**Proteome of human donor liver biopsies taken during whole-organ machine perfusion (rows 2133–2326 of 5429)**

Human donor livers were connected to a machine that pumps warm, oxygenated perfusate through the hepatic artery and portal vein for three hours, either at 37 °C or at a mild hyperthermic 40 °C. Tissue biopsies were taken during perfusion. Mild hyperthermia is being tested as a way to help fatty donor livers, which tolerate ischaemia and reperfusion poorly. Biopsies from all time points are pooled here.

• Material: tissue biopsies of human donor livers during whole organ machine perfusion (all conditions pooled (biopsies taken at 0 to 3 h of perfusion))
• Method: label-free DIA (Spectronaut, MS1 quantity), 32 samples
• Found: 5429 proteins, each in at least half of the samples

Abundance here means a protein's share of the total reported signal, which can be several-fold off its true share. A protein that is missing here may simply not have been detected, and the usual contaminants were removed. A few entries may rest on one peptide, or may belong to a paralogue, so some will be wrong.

2133. ITGB2 – Integrin beta-2 [P05107] [34 ppm]
2134. KCTD12 – BTB/POZ domain-containing protein KCTD12 [Q96CX2] [34 ppm]
2135. GSPT2 – Eukaryotic peptide chain release factor GTP-binding subunit ERF3B [Q8IYD1] [34 ppm]
2136. KIF13B – Kinesin-like protein KIF13B [Q9NQT8] [34 ppm]
2137. ACOX3 – Peroxisomal acyl-coenzyme A oxidase 3 [O15254] [34 ppm]
2138. GCAT – 2-amino-3-ketobutyrate coenzyme A ligase, mitochondrial [O75600] [34 ppm]
2139. NDUFA5 – NADH dehydrogenase [ubiquinone] 1 alpha subcomplex subunit 5 [Q16718] [34 ppm]
2140. TMEM177 – Transmembrane protein 177 [Q53S58] [34 ppm]
2141. TMEM232 – Transmembrane protein 232 [C9JQI7] [34 ppm]
2142. SNRPGP15/SNRPG – Putative small nuclear ribonucleoprotein G-like protein 15 [A8MWD9] [34 ppm]
2143. PCNX4 – Pecanex-like protein 4 [Q63HM2] [34 ppm]
2144. SFXN2 – Sideroflexin-2 [Q96NB2] [34 ppm]
2145. PFAS – Phosphoribosylformylglycinamidine synthase [O15067] [34 ppm]
2146. PAFAH1B1 – Platelet-activating factor acetylhydrolase IB subunit beta [P43034] [34 ppm]
2147. SMIM20 – Small integral membrane protein 20 [Q8N5G0] [34 ppm]
2148. VKORC1L1 – Vitamin K epoxide reductase complex subunit 1-like protein 1 [Q8N0U8] [34 ppm]
2149. PPP2CA – Serine/threonine-protein phosphatase 2A catalytic subunit alpha isoform [P67775] [34 ppm]
2150. BST2 – Bone marrow stromal antigen 2 [Q10589] [34 ppm]
2151. FUCA2 – Plasma alpha-L-fucosidase [Q9BTY2] [33 ppm]
2152. PDHX – Pyruvate dehydrogenase protein X component, mitochondrial [O00330] [33 ppm]
2153. NPLOC4 – Nuclear protein localization protein 4 homolog [Q8TAT6] [33 ppm]
2154. TMEM222 – Transmembrane protein 222 [Q9H0R3] [33 ppm]
2155. G6PD – Glucose-6-phosphate 1-dehydrogenase [P11413] [33 ppm]
2156. SLC35A3 – UDP-N-acetylglucosamine transporter [Q9Y2D2] [33 ppm]
2157. ZFPL1 – Zinc finger protein-like 1 [O95159] [33 ppm]
2158. OGFR – Opioid growth factor receptor [Q9NZT2] [33 ppm]
2159. LTF – Lactotransferrin [P02788] [33 ppm]
2160. LNPK – Endoplasmic reticulum junction formation protein lunapark [Q9C0E8] [33 ppm]
2161. CRYAB – Alpha-crystallin B chain [P02511] [33 ppm]
2162. BTF3 – Transcription factor BTF3 [P20290] [33 ppm]
2163. CNPY3 – Protein canopy homolog 3 [Q9BT09] [33 ppm]
2164. VAV2 – Guanine nucleotide exchange factor VAV2 [P52735] [33 ppm]
2165. RUVBL1 – RuvB-like 1 [Q9Y265] [33 ppm]
2166. RAB4A – Ras-related protein Rab-4A [P20338] [33 ppm]
2167. PTK2 – Focal adhesion kinase 1 [Q05397] [33 ppm]
2168. COLGALT1 – Procollagen galactosyltransferase 1 [Q8NBJ5] [33 ppm]
2169. TPRKB – EKC/KEOPS complex subunit TPRKB [Q9Y3C4] [33 ppm]
2170. NUBP2 – Cytosolic Fe-S cluster assembly factor NUBP2 [Q9Y5Y2] [33 ppm]
2171. ADSS1 – Adenylosuccinate synthetase isozyme 1 [Q8N142] [33 ppm]
2172. PTCD3 – Small ribosomal subunit protein mS39 [Q96EY7] [33 ppm]
2173. CYP4V2 – Cytochrome P450 4V2 [Q6ZWL3] [33 ppm]
2174. ATG5 – Autophagy protein 5 [Q9H1Y0] [33 ppm]
2175. NCDN – Neurochondrin [Q9UBB6] [33 ppm]
2176. DES – Desmin [P17661] [33 ppm]
2177. PPFIBP2 – Liprin-beta-2 [Q8ND30] [33 ppm]
2178. CNPY2 – Protein canopy homolog 2 [Q9Y2B0] [33 ppm]
2179. SYPL1 – Synaptophysin-like protein 1 [Q16563] [33 ppm]
2180. RHOT1 – Mitochondrial Rho GTPase 1 [Q8IXI2] [33 ppm]
2181. DCPS – m7GpppX diphosphatase [Q96C86] [33 ppm]
2182. ADNP – Activity-dependent neuroprotector homeobox protein [Q9H2P0] [33 ppm]
2183. NDUFV2 – NADH dehydrogenase [ubiquinone] flavoprotein 2, mitochondrial [P19404] [33 ppm]
2184. RBM3 – RNA-binding protein 3 [P98179] [33 ppm]
2185. PDXDC1 – Pyridoxal-dependent decarboxylase domain-containing protein 1 [Q6P996] [33 ppm]
2186. CROT – Peroxisomal carnitine O-octanoyltransferase [Q9UKG9] [33 ppm]
2187. NACA – Nascent polypeptide-associated complex subunit alpha, muscle-specific form [E9PAV3] [32 ppm]
2188. RAE1 – mRNA export factor RAE1 [P78406] [32 ppm]
2189. MPDZ – Multiple PDZ domain protein [O75970] [32 ppm]
2190. POLRMT – DNA-directed RNA polymerase, mitochondrial [O00411] [32 ppm]
2191. ZNF582 – Zinc finger protein 582 [Q96NG8] [32 ppm]
2192. PIGU – GPI-anchor transamidase component PIGU [Q9H490] [32 ppm]
2193. AUP1 – Lipid droplet-regulating VLDL assembly factor AUP1 [Q9Y679] [32 ppm]
2194. APOO – MICOS complex subunit MIC26 [Q9BUR5] [32 ppm]
2195. LIMA1 – LIM domain and actin-binding protein 1 [Q9UHB6] [32 ppm]
2196. AGPAT3 – 1-acyl-sn-glycerol-3-phosphate acyltransferase gamma [Q9NRZ7] [32 ppm]
2197. CSNK2A2 – Casein kinase II subunit alpha' [P19784] [32 ppm]
2198. EPB41 – Protein 4.1 [P11171] [32 ppm]
2199. BTF3L4 – Transcription factor BTF3 homolog 4 [Q96K17] [32 ppm]
2200. SLC4A2 – Anion exchange protein 2 [P04920] [32 ppm]
2201. FTSJ3 – pre-rRNA 2'-O-ribose RNA methyltransferase FTSJ3 [Q8IY81] [32 ppm]
2202. TXLNA – Alpha-taxilin [P40222] [32 ppm]
2203. ANGPTL6 – Angiopoietin-related protein 6 [Q8NI99] [32 ppm]
2204. PABPN1 – Polyadenylate-binding protein 2 [Q86U42] [32 ppm]
2205. TOR1AIP2 – Torsin-1A-interacting protein 2 [Q8NFQ8] [32 ppm]
2206. CNIH4 – Protein cornichon homolog 4 [Q9P003] [32 ppm]
2207. ZC3HAV1 – Zinc finger CCCH-type antiviral protein 1 [Q7Z2W4] [32 ppm]
2208. XPNPEP3 – Xaa-Pro aminopeptidase 3 [Q9NQH7] [32 ppm]
2209. DCUN1D1 – DCN1-like protein 1 [Q96GG9] [32 ppm]
2210. SERPIND1 – Heparin cofactor 2 [P05546] [32 ppm]
2211. CSK – Tyrosine-protein kinase CSK [P41240] [32 ppm]
2212. RAB32 – Ras-related protein Rab-32 [Q13637] [32 ppm]
2213. ORM2 – Alpha-1-acid glycoprotein 2 [P19652] [32 ppm]
2214. POLG2 – DNA polymerase subunit gamma-2 [Q9UHN1] [32 ppm]
2215. UCHL5 – Ubiquitin carboxyl-terminal hydrolase isozyme L5 [Q9Y5K5] [32 ppm]
2216. RPA1 – Replication protein A 70 kDa DNA-binding subunit [P27694] [32 ppm]
2217. SUMF2 – Inactive C-alpha-formylglycine-generating enzyme 2 [Q8NBJ7] [32 ppm]
2218. LAMTOR2 – Ragulator complex protein LAMTOR2 [Q9Y2Q5] [32 ppm]
2219. SHFL – Shiftless antiviral inhibitor of ribosomal frameshifting protein [Q9NUL5] [32 ppm]
2220. CYB5B – Cytochrome b5 type B [O43169] [32 ppm]
2221. VAC14 – Protein VAC14 homolog [Q08AM6] [32 ppm]
2222. PRKCA – Protein kinase C alpha type [P17252] [31 ppm]
2223. SORBS1 – Sorbin and SH3 domain-containing protein 1 [Q9BX66] [31 ppm]
2224. ROCK2 – Rho-associated protein kinase 2 [O75116] [31 ppm]
2225. DMD – Dystrophin [P11532] [31 ppm]
2226. TSPAN8 – Tetraspanin-8 [P19075] [31 ppm]
2227. SLCO2B1 – Solute carrier organic anion transporter family member 2B1 [O94956] [31 ppm]
2228. STEAP4 – Metalloreductase STEAP4 [Q687X5] [31 ppm]
2229. ITGAM – Integrin alpha-M [P11215] [31 ppm]
2230. LUC7L2 – Putative RNA-binding protein Luc7-like 2 [Q9Y383] [31 ppm]
2231. ACIN1 – Apoptotic chromatin condensation inducer in the nucleus [Q9UKV3] [31 ppm]
2232. FKBP8 – Peptidyl-prolyl cis-trans isomerase FKBP8 [Q14318] [31 ppm]
2233. OR6C74 – Olfactory receptor 6C74 [A6NCV1] [31 ppm]
2234. EIF2AK2 – Interferon-induced, double-stranded RNA-activated protein kinase [P19525] [31 ppm]
2235. TMSB4X – Thymosin beta-4 [P62328] [31 ppm]
2236. IPO7 – Importin-7 [O95373] [31 ppm]
2237. PITPNA – Phosphatidylinositol transfer protein alpha isoform [Q00169] [31 ppm]
2238. POLG – DNA polymerase subunit gamma-1 [P54098] [31 ppm]
2239. ALG2 – Alpha-1,3/1,6-mannosyltransferase ALG2 [Q9H553] [31 ppm]
2240. RAB17 – Ras-related protein Rab-17 [Q9H0T7] [31 ppm]
2241. KHSRP – Far upstream element-binding protein 2 [Q92945] [31 ppm]
2242. DARS2 – Aspartate--tRNA ligase, mitochondrial [Q6PI48] [31 ppm]
2243. LRBA – Lipopolysaccharide-responsive and beige-like anchor protein [P50851] [31 ppm]
2244. SELENOI – Ethanolaminephosphotransferase 1 [Q9C0D9] [31 ppm]
2245. USP15 – Ubiquitin carboxyl-terminal hydrolase 15 [Q9Y4E8] [31 ppm]
2246. UQCRB – Cytochrome b-c1 complex subunit 7 [P14927] [31 ppm]
2247. EIF2A – Eukaryotic translation initiation factor 2A [Q9BY44] [31 ppm]
2248. SEC23B – Protein transport protein Sec23B [Q15437] [30 ppm]
2249. AHSG – Alpha-2-HS-glycoprotein [P02765] [30 ppm]
2250. UBA3 – NEDD8-activating enzyme E1 catalytic subunit [Q8TBC4] [30 ppm]
2251. COL6A6 – Collagen alpha-6(VI) chain [A6NMZ7] [30 ppm]
2252. DGLUCY – D-glutamate cyclase, mitochondrial [Q7Z3D6] [30 ppm]
2253. RANGAP1 – Ran GTPase-activating protein 1 [P46060] [30 ppm]
2254. FARP1 – FERM, ARHGEF and pleckstrin domain-containing protein 1 [Q9Y4F1] [30 ppm]
2255. BIN1 – Myc box-dependent-interacting protein 1 [O00499] [30 ppm]
2256. SRRT – Serrate RNA effector molecule homolog [Q9BXP5] [30 ppm]
2257. SLC2A1 – Solute carrier family 2, facilitated glucose transporter member 1 [P11166] [30 ppm]
2258. UBE2I – SUMO-conjugating enzyme UBC9 [P63279] [30 ppm]
2259. DERA – Deoxyribose-phosphate aldolase [Q9Y315] [30 ppm]
2260. USP9Y – Ubiquitin carboxyl-terminal hydrolase 9Y [O00507] [30 ppm]
2261. NDUFAF1 – Complex I intermediate-associated protein 30, mitochondrial [Q9Y375] [30 ppm]
2262. SHISA6 – Protein shisa-6 [Q6ZSJ9] [30 ppm]
2263. CCDC50 – Coiled-coil domain-containing protein 50 [Q8IVM0] [30 ppm]
2264. CASP6 – Caspase-6 [P55212] [30 ppm]
2265. TRAPPC3 – Trafficking protein particle complex subunit 3 [O43617] [30 ppm]
2266. STXBP3 – Syntaxin-binding protein 3 [O00186] [30 ppm]
2267. CA14 – Carbonic anhydrase 14 [Q9ULX7] [30 ppm]
2268. IDH3B – Isocitrate dehydrogenase [NAD] subunit beta, mitochondrial [O43837] [30 ppm]
2269. MTRES1 – Mitochondrial transcription rescue factor 1 [Q9P0P8] [30 ppm]
2270. RDH5 – Retinol dehydrogenase 5 [Q92781] [30 ppm]
2271. PI4KA – Phosphatidylinositol 4-kinase alpha [P42356] [30 ppm]
2272. EIF2B2 – Translation initiation factor eIF2B subunit beta [P49770] [30 ppm]
2273. EFHD1 – EF-hand domain-containing protein D1 [Q9BUP0] [30 ppm]
2274. LMBRD1 – Lysosomal cobalamin transport escort protein LMBD1 [Q9NUN5] [30 ppm]
2275. LMF2 – Lipase maturation factor 2 [Q9BU23] [30 ppm]
2276. PRMT8 – Protein arginine N-methyltransferase 8 [Q9NR22] [30 ppm]
2277. TP53RK – EKC/KEOPS complex subunit TP53RK [Q96S44] [30 ppm]
2278. GLG1 – Golgi apparatus protein 1 [Q92896] [30 ppm]
2279. TBCB – Tubulin-folding cofactor B [Q99426] [30 ppm]
2280. DYNC1LI1 – Cytoplasmic dynein 1 light intermediate chain 1 [Q9Y6G9] [30 ppm]
2281. TP53I3 – Quinone oxidoreductase PIG3 [Q53FA7] [30 ppm]
2282. ADSS2 – Adenylosuccinate synthetase isozyme 2 [P30520] [30 ppm]
2283. STAB2 – Stabilin-2 [Q8WWQ8] [30 ppm]
2284. C8B – Complement component C8 beta chain [P07358] [30 ppm]
2285. EMC7 – Endoplasmic reticulum membrane protein complex subunit 7 [Q9NPA0] [30 ppm]
2286. ELMOD2 – ELMO domain-containing protein 2 [Q8IZ81] [30 ppm]
2287. NAA10 – N-alpha-acetyltransferase 10 [P41227] [30 ppm]
2288. ATP6V1C1 – V-type proton ATPase subunit C 1 [P21283] [30 ppm]
2289. MRPL45 – Large ribosomal subunit protein mL45 [Q9BRJ2] [30 ppm]
2290. SLC43A1 – Large neutral amino acids transporter small subunit 3 [O75387] [30 ppm]
2291. MYADM – Myeloid-associated differentiation marker [Q96S97] [29 ppm]
2292. RCC1 – Regulator of chromosome condensation [P18754] [29 ppm]
2293. RPLP2 – Large ribosomal subunit protein P2 [P05387] [29 ppm]
2294. COBLL1 – Cordon-bleu protein-like 1 [Q53SF7] [29 ppm]
2295. ATP2B1 – Plasma membrane calcium-transporting ATPase 1 [P20020] [29 ppm]
2296. MOB1A – MOB kinase activator 1A [Q9H8S9] [29 ppm]
2297. PTGFRN – Prostaglandin F2 receptor negative regulator [Q9P2B2] [29 ppm]
2298. GOLT1A – Vesicle transport protein GOT1A [Q6ZVE7] [29 ppm]
2299. NFIA – Nuclear factor 1 A-type [Q12857] [29 ppm]
2300. MT-ND5 – NADH-ubiquinone oxidoreductase chain 5 [P03915] [29 ppm]
2301. DUSP3 – Dual specificity protein phosphatase 3 [P51452] [29 ppm]
2302. SPTBN2 – Spectrin beta chain, non-erythrocytic 2 [O15020] [29 ppm]
2303. APOL3 – Apolipoprotein L3 [O95236] [29 ppm]
2304. NR1H3 – Oxysterols receptor LXR-alpha [Q13133] [29 ppm]
2305. CTSL – Procathepsin L [P07711] [29 ppm]
2306. TNPO2 – Transportin-2 [O14787] [29 ppm]
2307. NAA15 – N-alpha-acetyltransferase 15, NatA auxiliary subunit [Q9BXJ9] [29 ppm]
2308. PLGRKT – Plasminogen receptor (KT) [Q9HBL7] [29 ppm]
2309. APOA5 – Apolipoprotein A-V [Q6Q788] [29 ppm]
2310. HK1 – Hexokinase-1 [P19367] [29 ppm]
2311. SMARCC1 – SWI/SNF complex subunit SMARCC1 [Q92922] [29 ppm]
2312. ITGA5 – Integrin alpha-5 [P08648] [29 ppm]
2313. RPF2 – Ribosome production factor 2 homolog [Q9H7B2] [29 ppm]
2314. PPM1B – Protein phosphatase 1B [O75688] [29 ppm]
2315. GOLIM4 – Golgi integral membrane protein 4 [O00461] [29 ppm]
2316. MRPS28 – Small ribosomal subunit protein bS1m [Q9Y2Q9] [29 ppm]
2317. TOM1 – Target of Myb1 membrane trafficking protein [O60784] [29 ppm]
2318. RAB13 – Ras-related protein Rab-13 [P51153] [29 ppm]
2319. PCYT1A – Choline-phosphate cytidylyltransferase A [P49585] [29 ppm]
2320. SQLE – Squalene monooxygenase [Q14534] [29 ppm]
2321. ADAR – Double-stranded RNA-specific adenosine deaminase [P55265] [29 ppm]
2322. DYNC1I2 – Cytoplasmic dynein 1 intermediate chain 2 [Q13409] [29 ppm]
2323. CHMP4B – Charged multivesicular body protein 4b [Q9H444] [29 ppm]
2324. GOLM2 – Protein GOLM2 [Q6P4E1] [29 ppm]
2325. EPB41L1 – Band 4.1-like protein 1 [Q9H4G0] [29 ppm]
2326. MTM1 – Myotubularin [Q13496] [29 ppm]